# Cell-surface proteome of Tsc1-null and wild-type mouse embryonic fibroblasts (rows 1–284 of 569)

Surface proteins were enriched from mouse embryonic fibroblasts that either lack Tsc1 or carry it intact, then identified by mass spectrometry after SILAC labelling. TSC1 forms part of the complex that restrains mTORC1, so its loss leaves mTORC1 growth signalling constantly on. This page pools both genotypes to show which surface proteins these fibroblasts carry.

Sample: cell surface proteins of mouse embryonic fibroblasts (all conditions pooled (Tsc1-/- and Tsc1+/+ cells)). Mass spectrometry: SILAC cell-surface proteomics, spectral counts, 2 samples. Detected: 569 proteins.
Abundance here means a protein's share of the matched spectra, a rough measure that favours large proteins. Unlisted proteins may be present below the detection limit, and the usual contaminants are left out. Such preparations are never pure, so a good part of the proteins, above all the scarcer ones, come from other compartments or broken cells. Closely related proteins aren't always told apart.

| Gene | Protein | Share (ppm) | Known location |
| --- | --- | --- | --- |
| Itgb1 | Integrin beta-1 | 30000 | cell membrane and cell projection |
| Bsg | Basigin | 28000 | cell membrane and photoreceptor inner segment |
| Slc3a2 | Amino acid transporter heavy chain SLC3A2 | 23000 | apical cell membrane and cell membrane |
| Plxnb2 | Plexin-B2 | 22000 | cell membrane |
| Alcam | CD166 antigen | 20000 | cell membrane and cell projection |
| Cd63 | CD63 antigen | 19000 | cell membrane and lysosome |
| Fn1 | Fibronectin | 15000 | secreted and extracellular space |
| Lrp1 | Prolow-density lipoprotein receptor-related protein 1 | 15000 | cell membrane and membrane |
| Epha2 | Ephrin type-A receptor 2 | 15000 | cell membrane and cell projection |
| Ncam1 | Neural cell adhesion molecule 1 | 14000 | cell membrane |
| Ptk7 | Inactive tyrosine-protein kinase 7 | 14000 | membrane and cell junction |
| F11r | Junctional adhesion molecule A | 14000 | cell junction and tight junction |
| Emb | Embigin | 13000 | cell membrane and synapse |
| Vcam1 | Vascular cell adhesion protein 1 | 13000 | cell membrane and secreted |
| Atp1b1 | Sodium/potassium-transporting ATPase subunit beta-1 | 12000 | cell membrane and apical cell membrane |
| Cdh2 | Cadherin-2 | 9700 | cell membrane and sarcolemma |
| Itga3 | Integrin alpha-3 | 9400 | cell membrane and cell projection |
| Lrrn4 | Leucine-rich repeat neuronal protein 4 | 9200 | membrane |
| Nptn | Neuroplastin | 9200 | cell membrane and postsynaptic density |
| Cadm1 | Cell adhesion molecule 1 | 8000 | cell membrane and synaptic cell membrane |
| Cxadr | Coxsackievirus and adenovirus receptor homolog | 7900 | cell membrane and basolateral cell membrane |
| Cd44 | CD44 antigen | 7700 | cell membrane and cell projection |
| Nectin2 | Nectin-2 | 7600 | cell membrane |
| Egfr | Epidermal growth factor receptor | 7400 | cell membrane and endoplasmic reticulum |
| Slc44a2 | Choline transporter-like protein 2 | 7300 | cell membrane and mitochondrion |
| Ece1 | Endothelin-converting enzyme 1 | 7100 | cell membrane |
| Igsf8 | Immunoglobulin superfamily member 8 | 6900 | cell membrane |
| Ly75 | Lymphocyte antigen 75 | 6200 | membrane |
| Cd47 | Leukocyte surface antigen CD47 | 6200 | cell membrane |
| Itgav | Integrin alpha-V | 6200 | cell membrane and cell junction |
| Itga5 | Integrin alpha-5 | 6000 | cell membrane and cell junction |
| Lamp1 | Lysosome-associated membrane glycoprotein 1 | 6000 | lysosome and endosome membrane |
| Igf1r | Insulin-like growth factor 1 receptor | 5700 | cell membrane |
| Msln | Mesothelin | 5700 | cell membrane and Golgi |
| Atp1b3 | Sodium/potassium-transporting ATPase subunit beta-3 | 5600 | apical cell membrane and basolateral cell membrane |
| Serpinh1 | Serpin H1 | 5400 | endoplasmic reticulum |
| Tfrc | Transferrin receptor protein 1 | 5400 | cell membrane and melanosome |
| Slc2a1 | Solute carrier family 2, facilitated glucose transporter member 1 | 5100 | cell membrane and photoreceptor inner segment |
| Mrc2 | C-type mannose receptor 2 | 5000 | membrane |
| Atp1a1 | Sodium/potassium-transporting ATPase subunit alpha-1 | 4600 | cell membrane and basolateral cell membrane |
| Mme | Neprilysin | 4500 | cell membrane |
| Cd276 | CD276 antigen | 4400 | membrane |
| Itga1 | Integrin alpha-1 | 4400 | membrane |
| Kirrel1 | Kin of IRRE-like protein 1 | 4300 | cell membrane |
| Icam1 | Intercellular adhesion molecule 1 | 4200 | membrane |
| Myh9 | Myosin-9 | 4200 | cytoplasm and cytoskeleton |
| Lamc1 | Laminin subunit gamma-1 | 4100 | secreted and extracellular space |
| Cd82 | CD82 antigen | 4000 | cell membrane and cytoplasmic vesicle |
| Igf2r | Cation-independent mannose-6-phosphate receptor | 4000 | Golgi and endosome membrane |
| Tuba1b | Tubulin alpha-1B chain | 4000 | cytoplasm and cytoskeleton |
| Ptprb | Receptor-type tyrosine-protein phosphatase beta | 3900 | membrane |
| Tspan31 | Tetraspanin-31 | 3900 | membrane |
| Fkbp10 | Peptidyl-prolyl cis-trans isomerase FKBP10 | 3800 | endoplasmic reticulum |
| Ano6 | Anoctamin-6 | 3800 | cell membrane |
| Sirpa | Tyrosine-protein phosphatase non-receptor type substrate 1 | 3700 | membrane |
| Slc29a1 | Equilibrative nucleoside transporter 1 | 3600 | basolateral cell membrane and apical cell membrane |
| Sypl1 | Synaptophysin-like protein 1 | 3600 | cytoplasmic vesicle membrane and melanosome |
| Gpr39 | G-protein coupled receptor 39 | 3400 | cell membrane |
| Ncstn | Nicastrin | 3400 | membrane and cytoplasmic vesicle membrane |
| Ssr1 | Translocon-associated protein subunit alpha | 3400 | endoplasmic reticulum |
| Ldlr | Low-density lipoprotein receptor | 3400 | cell membrane and membrane |
| Hsp90b1 | Endoplasmin | 3300 | endoplasmic reticulum and sarcoplasmic reticulum lumen |
| Nrp1 | Neuropilin-1 | 3300 | mitochondrion and cell membrane |
| Slc7a1 | High affinity cationic amino acid transporter 1 | 3300 | cell membrane |
| Ephb2 | Ephrin type-B receptor 2 | 3300 | cell membrane and cell projection |
| Lamb1 | Laminin subunit beta-1 | 3100 | secreted and extracellular space |
| Osmr | Oncostatin-M-specific receptor subunit beta | 3000 | membrane |
| Ptgfrn | Prostaglandin F2 receptor negative regulator | 3000 | endoplasmic reticulum and Golgi |
| Pdgfra | Platelet-derived growth factor receptor alpha | 3000 | cell membrane and cell projection |
| Eef2 | Elongation factor 2 | 3000 | cytoplasm and nucleus |
| Crb2 | Protein crumbs homolog 2 | 2900 | apical cell membrane |
| Cr1l | Complement component receptor 1-like protein | 2600 | membrane |
| Hyou1 | Hypoxia up-regulated protein 1 | 2600 | endoplasmic reticulum |
| Slc39a6 | Zinc transporter ZIP6 | 2600 | cell membrane and cell projection |
| Colec12 | Collectin-12 | 2600 | membrane |
| Glg1 | Golgi apparatus protein 1 | 2600 | cell membrane and Golgi |
| Neo1 | Neogenin | 2600 | cell membrane |
| Hspa8 | Heat shock cognate 71 kDa protein | 2500 | cytoplasm and melanosome |
| Lama5 | Laminin subunit alpha-5 | 2500 | secreted and extracellular space |
| Flt4 | Vascular endothelial growth factor receptor 3 | 2500 | cell membrane and cytoplasm |
| Met | Hepatocyte growth factor receptor | 2500 | membrane |
| Slc6a6 | Sodium- and chloride-dependent taurine transporter | 2400 | cell membrane |
| Psap | Prosaposin | 2300 | secreted and lysosome |
| Piezo1 | Piezo-type mechanosensitive ion channel component 1 | 2300 | endoplasmic reticulum and cell membrane |
| Actn4 | Alpha-actinin-4 | 2300 | nucleus and cytoplasm |
| Plaur | Urokinase plasminogen activator surface receptor | 2300 | cell membrane and secreted |
| Slco2a1 | Solute carrier organic anion transporter family member 2A1 | 2300 | cell membrane and basal cell membrane |
| Lnpep | Leucyl-cystinyl aminopeptidase | 2300 | cell membrane and endomembrane system |
| Sppl2a | Signal peptide peptidase-like 2A | 2300 | late endosome membrane and lysosome |
| Vasn | Vasorin | 2200 | membrane |
| Adam17 | Disintegrin and metalloproteinase domain-containing protein 17 | 2200 | cell membrane and secreted |
| Notch2 | Neurogenic locus notch homolog protein 2 | 2200 | cell membrane and nucleus |
| Fam234a | Protein FAM234A | 2200 | membrane |
| Abcc1 | Multidrug resistance-associated protein 1 | 2200 | cell membrane and basolateral cell membrane |
| Tmem132a | Transmembrane protein 132A | 2100 | Golgi and endoplasmic reticulum |
| Hspg2 | Basement membrane-specific heparan sulfate proteoglycan core protein | 2100 | secreted and extracellular space |
| Insr | Insulin receptor | 2100 | cell membrane and recycling endosome membrane |
| Hspa5 | Endoplasmic reticulum chaperone BiP | 2100 | endoplasmic reticulum and melanosome |
| Adam9 | Disintegrin and metalloproteinase domain-containing protein 9 | 2000 | cell membrane |
| Hsp90ab1 | Heat shock protein HSP 90-beta | 1900 | cytoplasm and melanosome |
| Ephb4 | Ephrin type-B receptor 4 | 1900 | cell membrane |
| Cacna2d1 | Voltage-dependent calcium channel subunit alpha-2/delta-1 | 1900 | membrane and cell membrane |
| Ctnnb1 | Catenin beta-1 | 1800 | cytoplasm and nucleus |
| Csf1 | Macrophage colony-stimulating factor 1 | 1800 | cell membrane and secreted |
| Prnp | Major prion protein | 1800 | cell membrane and Golgi |
| Adgrg6 | Adhesion G-protein coupled receptor G6 | 1800 | cell membrane |
| Erbb2 | Receptor tyrosine-protein kinase erbB-2 | 1800 | cell membrane and cell projection |
| Ptprj | Receptor-type tyrosine-protein phosphatase eta | 1700 | cell membrane and cell projection |
| Plxna1 | Plexin-A1 | 1700 | cell membrane |
| Slc12a7 | Solute carrier family 12 member 7 | 1700 | cell membrane |
| Cpd | Carboxypeptidase D | 1700 | cell membrane |
| Ptprk | Receptor-type tyrosine-protein phosphatase kappa | 1700 | membrane |
| Efnb2 | Ephrin-B2 | 1700 | cell membrane and cell junction |
| Scarb2 | Lysosome membrane protein 2 | 1700 | lysosome |
| Fbln2 | Fibulin-2 | 1700 | secreted and extracellular space |
| Slc12a2 | Solute carrier family 12 member 2 | 1700 | basolateral cell membrane |
| Smpdl3b | Acid sphingomyelinase-like phosphodiesterase 3b | 1700 | secreted and cell membrane |
| Stt3a | Dolichyl-diphosphooligosaccharide--protein glycosyltransferase subunit STT3A | 1700 | endoplasmic reticulum |
| Tmem30a | Cell cycle control protein 50A | 1700 | membrane and cell membrane |
| H4c1 | Histone H4 | 1700 | nucleus and chromosome |
| Cdh3 | Cadherin-3 | 1600 | cell membrane |
| Colgalt1 | Procollagen galactosyltransferase 1 | 1600 | endoplasmic reticulum |
| Podxl | Podocalyxin | 1600 | apical cell membrane and cell projection |
| Pdia3 | Protein disulfide-isomerase A3 | 1600 | endoplasmic reticulum and melanosome |
| Itgb5 | Integrin beta-5 | 1500 | cell membrane |
| Hyal2 | Hyaluronidase-2 | 1500 | cell membrane |
| Adgrg2 | Adhesion G-protein coupled receptor G2 | 1500 | apical cell membrane |
| Tmem87a | Transmembrane protein 87A | 1500 | cell membrane and Golgi |
| Tspan4 | Tetraspanin-4 | 1500 | membrane |
| Upk3b | Uroplakin-3b | 1500 | cell membrane |
| Tspan8 | Tetraspanin-8 | 1500 | cell membrane |
| Fkbp9 | Peptidyl-prolyl cis-trans isomerase FKBP9 | 1500 | endoplasmic reticulum |
| Slc39a14 | Metal cation symporter ZIP14 | 1500 | cell membrane and apical cell membrane |
| Itgb3 | Integrin beta-3 | 1500 | cell membrane and cell projection |
| Tuba1a | Tubulin alpha-1A chain | 1500 | cytoplasm and cytoskeleton |
| Itga6 | Integrin alpha-6 | 1500 | cell membrane |
| Il6st | Interleukin-6 receptor subunit beta | 1500 | cell membrane |
| Hsp90aa1 | Heat shock protein HSP 90-alpha | 1500 | nucleus and cytoplasm |
| Flnb | Filamin-B | 1500 | cytoplasm and cell cortex |
| Tenm3 | Teneurin-3 | 1500 | cell membrane and cell projection |
| Alpl | Alkaline phosphatase, tissue-nonspecific isozyme | 1400 | cell membrane and extracellular vesicle membrane |
| Dcbld2 | Discoidin, CUB and LCCL domain-containing protein 2 | 1400 | membrane |
| Procr | Endothelial protein C receptor | 1400 | membrane |
| Ifnar2 | Interferon alpha/beta receptor 2 | 1400 | cell membrane and secreted |
| Tspan3 | Tetraspanin-3 | 1400 | membrane |
| Plod3 | Multifunctional procollagen lysine hydroxylase and glycosyltransferase LH3 | 1400 | rough endoplasmic reticulum and endoplasmic reticulum |
| Tnfrsf10b | Tumor necrosis factor receptor superfamily member 10B | 1400 | membrane |
| Man2a1 | Alpha-mannosidase 2 | 1400 | Golgi |
| Cemip2 | Cell surface hyaluronidase | 1400 | cell membrane |
| Slc43a3 | Equilibrative nucleobase transporter 1 | 1300 | basolateral cell membrane |
| Slc38a1 | Sodium-coupled neutral amino acid symporter 1 | 1300 | cell membrane |
| Flna | Filamin-A | 1300 | cytoplasm and cell cortex |
| Unc5b | Netrin receptor UNC5B | 1300 | cell membrane and membrane raft |
| Cd1d1 | Antigen-presenting glycoprotein CD1d1 | 1300 | cell membrane and endosome membrane |
| Ldha | L-lactate dehydrogenase A chain | 1300 | cytoplasm |
| Rpl5 | Large ribosomal subunit protein uL18 | 1300 | cytoplasm and nucleus |
| Lamp2 | Lysosome-associated membrane glycoprotein 2 | 1300 | lysosome and endosome membrane |
| Ubb/Ubc/Rps27a/… | Polyubiquitin-B | 1300 | cytoplasm and nucleus |
| Glud1 | Glutamate dehydrogenase 1, mitochondrial | 1300 | mitochondrion and endoplasmic reticulum |
| Slc25a5 | ADP/ATP translocase 2 | 1300 | mitochondrion and membrane |
| Npm1 | Nucleophosmin | 1300 | nucleus and nucleolus |
| Tpp1 | Tripeptidyl-peptidase 1 | 1300 | lysosome and melanosome |
| Mpzl1 | Myelin protein zero-like protein 1 | 1300 | membrane |
| Kiaa1549 | UPF0606 protein KIAA1549 | 1200 | membrane and cell projection |
| Anpep | Aminopeptidase N | 1200 | cell membrane |
| Ddx39a | ATP-dependent RNA helicase DDX39A | 1200 | nucleus and cytoplasm |
| Cd109 | CD109 antigen | 1200 | cell membrane |
| Cd34 | Hematopoietic progenitor cell antigen CD34 | 1200 | membrane |
| Atrn | Attractin | 1200 | cell membrane |
| Lifr | Leukemia inhibitory factor receptor | 1200 | cell membrane and secreted |
| Calu | Calumenin | 1200 | endoplasmic reticulum and Golgi |
| P4ha1 | Prolyl 4-hydroxylase subunit alpha-1 | 1200 | endoplasmic reticulum |
| Plod2 | Procollagen-lysine,2-oxoglutarate 5-dioxygenase 2 | 1200 | rough endoplasmic reticulum membrane |
| Nectin1 | Nectin-1 | 1200 | cell membrane and cell junction |
| Lman2 | Vesicular integral-membrane protein VIP36 | 1200 | Golgi |
| Efnb1 | Ephrin-B1 | 1200 | cell membrane and membrane raft |
| Cd38 | ADP-ribosyl cyclase/cyclic ADP-ribose hydrolase 1 | 1200 | membrane |
| F3 | Tissue factor | 1200 | membrane |
| Ptprf | Receptor-type tyrosine-protein phosphatase F | 1200 | membrane |
| Col1a1 | Collagen alpha-1(I) chain | 1200 | secreted and extracellular space |
| Rps7 | Small ribosomal subunit protein eS7 | 1200 | cytoplasm and cytoskeleton |
| Rps3a | Small ribosomal subunit protein eS1 | 1200 | cytoplasm and nucleus |
| M6pr | Cation-dependent mannose-6-phosphate receptor | 1100 | lysosome |
| Ptprm | Receptor-type tyrosine-protein phosphatase mu | 1100 | cell membrane |
| Plpp1 | Phospholipid phosphatase 1 | 1100 | cell membrane and apical cell membrane |
| Ptprq | Phosphatidylinositol phosphatase PTPRQ | 1100 | cell projection and stereocilium |
| Tcp1 | T-complex protein 1 subunit alpha | 1100 | cytoplasm and cytosol |
| Cd151 | CD151 antigen | 1100 | cell membrane |
| Abcb1b | ATP-dependent translocase ABCB1 | 1100 | cell membrane and apical cell membrane |
| Adgrl2 | Adhesion G protein-coupled receptor L2 | 1100 | postsynaptic cell membrane |
| Slc5a3 | Sodium/myo-inositol cotransporter | 1100 | apical cell membrane and basolateral cell membrane |
| Ly9 | T-lymphocyte surface antigen Ly-9 | 1100 | membrane and cell membrane |
| Atp13a3 | Polyamine-transporting ATPase 13A3 | 1100 | recycling endosome membrane and early endosome membrane |
| Cd200 | OX-2 membrane glycoprotein | 1100 | cell membrane |
| Cdh13 | Cadherin-13 | 1100 | cell membrane and cytoplasm |
| Ran | GTP-binding nuclear protein Ran | 1100 | nucleus and cytoplasm |
| Gnptab | N-acetylglucosamine-1-phosphotransferase subunits alpha/beta | 1100 | Golgi |
| H2-D1 | H-2 class I histocompatibility antigen, alpha chain | 1000 | membrane |
| Antxr1 | Anthrax toxin receptor 1 | 1000 | cell membrane and cell projection |
| Cd14 | Monocyte differentiation antigen CD14 | 1000 | cell membrane and secreted |
| Scarf2 | Scavenger receptor class F member 2 | 1000 | membrane |
| Rps2 | Small ribosomal subunit protein uS5 | 1000 | cytoplasm and nucleus |
| H2-K1 | H-2 class I histocompatibility antigen, K-D alpha chain | 1000 | membrane |
| Ssr2 | Translocon-associated protein subunit beta | 1000 | endoplasmic reticulum |
| Adam10 | Disintegrin and metalloproteinase domain-containing protein 10 | 970 | cell membrane and Golgi |
| Slc6a8 | Sodium- and chloride-dependent creatine transporter 1 | 960 | cell membrane and apical cell membrane |
| Ctsa | Lysosomal protective protein | 950 | lysosome |
| Rps11 | Small ribosomal subunit protein uS17 | 950 | cytoplasm and nucleus |
| Rpn1 | Dolichyl-diphosphooligosaccharide--protein glycosyltransferase subunit 1 | 950 | endoplasmic reticulum |
| Upk1b | Uroplakin-1b | 950 | membrane |
| Gba1 | Lysosomal acid glucosylceramidase | 950 | lysosome |
| Ltbp1 | Latent-transforming growth factor beta-binding protein 1 | 950 | secreted and extracellular space |
| Bst1 | ADP-ribosyl cyclase/cyclic ADP-ribose hydrolase 2 | 950 | cell membrane |
| Anxa2 | Annexin A2 | 940 | secreted and extracellular space |
| Nradd | Death domain-containing membrane protein NRADD | 940 | cell membrane and nucleus |
| Snrpd3 | Small nuclear ribonucleoprotein Sm D3 | 940 | cytoplasm and cytosol |
| Emilin1 | EMILIN-1 | 930 | secreted and extracellular space |
| Thbd | Thrombomodulin | 930 | membrane |
| Hspa9 | Stress-70 protein, mitochondrial | 880 | mitochondrion and nucleus |
| Myh10 | Myosin-10 | 880 | cell projection and lamellipodium |
| Cltc | Clathrin heavy chain 1 | 880 | cytoplasmic vesicle membrane and membrane |
| Chst12 | Carbohydrate sulfotransferase 12 | 880 | Golgi |
| Igsf3 | Immunoglobulin superfamily member 3 | 880 | membrane |
| Dnase1l1 | Deoxyribonuclease-1-like 1 | 880 | endoplasmic reticulum |
| Lgals1 | Galectin-1 | 880 | secreted and extracellular space |
| Ltbr | Tumor necrosis factor receptor superfamily member 3 | 880 | membrane |
| Nop58 | Nucleolar protein 58 | 880 | nucleus and nucleolus |
| Gxylt2 | Glucoside xylosyltransferase 2 | 880 | membrane |
| Tgfbr3 | Transforming growth factor beta receptor type 3 | 880 | cell membrane and secreted |
| Cct8 | T-complex protein 1 subunit theta | 880 | cytoplasm and cytoskeleton |
| Slc7a2 | Cationic amino acid transporter 2 | 880 | cell membrane |
| Adgre5 | Adhesion G protein-coupled receptor E5 | 880 | cell membrane and secreted |
| Clmp | CXADR-like membrane protein | 880 | cell junction and tight junction |
| Adgrg1 | Adhesion G-protein coupled receptor G1 | 880 | cell membrane and secreted |
| Folr1 | Folate receptor alpha | 880 | cell membrane and apical cell membrane |
| Calhm2 | Calcium homeostasis modulator protein 2 | 870 | cell membrane |
| Aars1 | Alanine--tRNA ligase, cytoplasmic | 870 | cytoplasm and nucleus |
| Dync1h1 | Cytoplasmic dynein 1 heavy chain 1 | 870 | cytoplasm and cytoskeleton |
| Stt3b | Dolichyl-diphosphooligosaccharide--protein glycosyltransferase subunit STT3B | 870 | endoplasmic reticulum |
| Axl | Tyrosine-protein kinase receptor UFO | 870 | cell membrane |
| Cldnd1 | Claudin domain-containing protein 1 | 870 | cell junction and tight junction |
| Tpbg | Trophoblast glycoprotein | 870 | cell membrane |
| Gxylt1 | Glucoside xylosyltransferase 1 | 860 | membrane |
| Mcam | Cell surface glycoprotein MUC18 | 860 | membrane |
| Fasn | Fatty acid synthase | 850 | cytoplasm and melanosome |
| Fscn1 | Fascin | 850 | cytoplasm and cytosol |
| H2-L/H2-D1 | H-2 class I histocompatibility antigen, L-D alpha chain | 840 | membrane |
| Ctnna1 | Catenin alpha-1 | 810 | cytoplasm and cytoskeleton |
| Nt5e | 5'-nucleotidase | 810 | cell membrane |
| Pcyox1 | Prenylcysteine oxidase 1 | 810 | lysosome |
| Fstl1 | Follistatin-related protein 1 | 810 | secreted |
| Rpl3 | Large ribosomal subunit protein uL3 | 810 | nucleus and nucleolus |
| Scarb1 | Scavenger receptor class B member 1 | 810 | cell membrane and membrane |
| Efna5 | Ephrin-A5 | 800 | cell membrane and membrane |
| Megf8 | Multiple epidermal growth factor-like domains protein 8 | 800 | membrane |
| Rpl37a | Large ribosomal subunit protein eL43 | 800 | cytoplasm |
| P2rx7 | P2X purinoceptor 7 | 800 | cell membrane |
| Pfn1 | Profilin-1 | 800 | cytoplasm and cytoskeleton |
| Tpi1 | Triosephosphate isomerase | 790 | cytoplasm |
| Got2 | Aspartate aminotransferase, mitochondrial | 790 | mitochondrion and cell membrane |
| Snrpd1 | Small nuclear ribonucleoprotein Sm D1 | 790 | cytoplasm and cytosol |
| Pttg1ip | Pituitary tumor-transforming gene 1 protein-interacting protein | 790 | cell membrane and cytoplasm |
| Slc12a9 | Solute carrier family 12 member 9 | 790 | cell membrane and lysosome |
| Rps3 | Small ribosomal subunit protein uS3 | 790 | cytoplasm and nucleus |
| Calcrl | Calcitonin gene-related peptide type 1 receptor | 740 | cell membrane |
| Adgra2 | Adhesion G protein-coupled receptor A2 | 740 | cell membrane and cell projection |
| Rpl28 | Large ribosomal subunit protein eL28 | 740 | cytoplasm |
| Enpp5 | Ectonucleotide pyrophosphatase/phosphodiesterase family member 5 | 740 | secreted and membrane |
| Fat4 | Protocadherin Fat 4 | 740 | membrane |
| Lrrc8a | Volume-regulated anion channel subunit LRRC8A | 740 | cell membrane and lysosome |
| Rpn2 | Dolichyl-diphosphooligosaccharide--protein glycosyltransferase subunit 2 | 740 | endoplasmic reticulum |
| Gaa | Lysosomal alpha-glucosidase | 730 | lysosome |
| Fbn1 | Fibrillin-1 | 730 | secreted and extracellular space |
| Rpl11 | Large ribosomal subunit protein uL5 | 730 | nucleus and nucleolus |
| Plxnb1 | Plexin-B1 | 730 | cell membrane |
| Golm1 | Golgi membrane protein 1 | 730 | Golgi |
| Tspan6 | Tetraspanin-6 | 730 | membrane |
| Fgfr1 | Fibroblast growth factor receptor 1 | 730 | cell membrane and nucleus |
| Nomo1 | BOS complex subunit NOMO1 | 720 | endoplasmic reticulum |
| Rpl9 | Large ribosomal subunit protein uL6 | 720 | cytoplasm |
| Jag1 | Protein jagged-1 | 720 | membrane and cell membrane |
| Pla2r1 | Secretory phospholipase A2 receptor | 720 | cell membrane and secreted |
| Tmed9 | Transmembrane emp24 domain-containing protein 9 | 720 | endoplasmic reticulum and Golgi |
| Gas1 | Growth arrest-specific protein 1 | 720 | cell membrane |

Integrin beta-1, basigin and the amino acid transporter heavy chain SLC3A2 lead the list, alongside further integrins (alpha-3, alpha-5, alpha-V), many adhesion molecules and receptors such as EGFR, IGF1R and the transferrin receptor. The protease neprilysin (Mme) is detected. Values are each protein's share of the total spectral counts, not absolute amounts.